# Arabidopsis thaliana Photosystem II repair protein PSB27-H1, chloroplastic (PSB27-1)

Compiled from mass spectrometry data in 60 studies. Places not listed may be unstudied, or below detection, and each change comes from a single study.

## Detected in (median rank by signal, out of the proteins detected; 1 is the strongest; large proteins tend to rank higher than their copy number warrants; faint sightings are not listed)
whole plant — no. 380 of 4600 (5 studies, 120 to 2100)
leaf — no. 280 of 2300 (16 studies, middle half 120 to 710)
phyllosphere (Methylobacterium extorquens with Arabidopsis thaliana) — no. 270 of 2200 (1 study)
shoot — no. 450 of 4400 (5 studies, 140 to 1900)
seedling (Arabidopsis thaliana with Actinacidiphila cocklensis) — no. 490 of 2400 (1 study)
seedling — no. 660 of 3800 (19 studies, middle half 280 to 1100)
seedling (Arabidopsis thaliana with Actinacidiphila bryophytorum) — no. 580 of 2400 (1 study)
rosette — no. 890 of 3100 (4 studies, 490 to 1100)
leaf epidermis — no. 970 of 3700 (1 study)
leaf epidermis (Arabidopsis thaliana with Fusarium graminearum) — no. 960 of 3600 (1 study)
dry seed — no. 1600 of 2800 (1 study)

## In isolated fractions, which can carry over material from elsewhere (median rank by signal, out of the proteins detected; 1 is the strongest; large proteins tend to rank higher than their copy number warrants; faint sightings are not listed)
chloroplasts — no. 40 of 3700 (1 study)
shoot, thylakoids — no. 53 of 2600 (1 study)
leaf, thylakoid membranes — no. 74 of 1100 (3 studies, 60 to 98)
leaf, soluble fraction — no. 230 of 2000 (2 studies, 210 to 250)
leaf, chloroplasts — no. 200 of 1400 (1 study)
leaf, membranes — no. 590 of 2600 (1 study)
seed, monosomes — no. 1100 of 6300 (1 study)

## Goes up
YFP-AFP2 overexpression vs dwa1 dwa2 double mutant, both in dwa1 dwa2 background, in dry seeds of Arabidopsis thaliana: 3.2× (n=3)
72 h vs 48 h after imbibition, in seeds of Arabidopsis thaliana Col-0: 5× (n=3)
12 h white light vs 0 h (etiolated), in whole seedlings of Arabidopsis thaliana Col-0 grown 3 days in the dark: 1.6× (n=3)
24 h white light vs 0 h (etiolated), in whole seedlings of Arabidopsis thaliana Col-0 grown 3 days in the dark: 3.3× (n=3)
48 h white light vs 0 h (etiolated), in whole seedlings of Arabidopsis thaliana Col-0 grown 3 days in the dark: 4.6× (n=3)
72 h white light vs 0 h (etiolated), in whole seedlings of Arabidopsis thaliana Col-0 grown 3 days in the dark: 7.4× (n=3)
96 h white light vs 0 h (etiolated), in whole seedlings of Arabidopsis thaliana Col-0 grown 3 days in the dark: 8.2× (n=3)

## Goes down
simultaneous copper and iron deficiency vs control, in rosette leaves of hydroponically grown Arabidopsis thaliana Col-0 plants: 1.6× (n=4)
imbibed (48 h) vs after-ripened seeds, monosomal fraction, in seeds of Arabidopsis thaliana accession Cvi-0: 3.8× (n=3)
Cvi-0 vs Col-0, imbibed seeds, monosomal fraction, in seeds of Arabidopsis thaliana accession Cvi-0 vs seeds of Arabidopsis thaliana accession Col-0: 8.1× (n=3)
gun1-101 clpc1 double mutant (20 days) vs wild type (11 days), in seedlings of Arabidopsis thaliana Col-0: 3.5× (n=3)
lincomycin vs untreated, in Col-0, in 6-day-old Arabidopsis thaliana Col-0 seedlings: quantified only in Col-0 control (n=3)
lincomycin vs untreated, in gun1-102 mutant, in 6-day-old Arabidopsis thaliana gun1-102 mutant seedlings: quantified only in gun1 control (n=3)
var1-1 mutant vs wild type, under cold stress at 12 °C, in whole Arabidopsis thaliana plants: 31× (n=3)
proUBQ10::sfGFP-MfnG (OMY-producing) vs wild type, in shoots of 14-day-old Arabidopsis thaliana seedlings grown on MS Gelzan plates: 2.2× (n=3)
carbon starvation vs control with carbon, in Arabidopsis thaliana Col-0 plants: 5.1× (n=4)
nitrogen starvation vs control with nitrogen, in Arabidopsis thaliana Col-0 plants: 2× (n=4)
nitrogen starvation vs control with nitrogen, in atg5 knockout, in Arabidopsis thaliana plants: 2× (n=4)
nitrogen starvation vs control with nitrogen, in atg7 knockout, in Arabidopsis thaliana plants: 2.7× (n=4); this study has 2 more such comparisons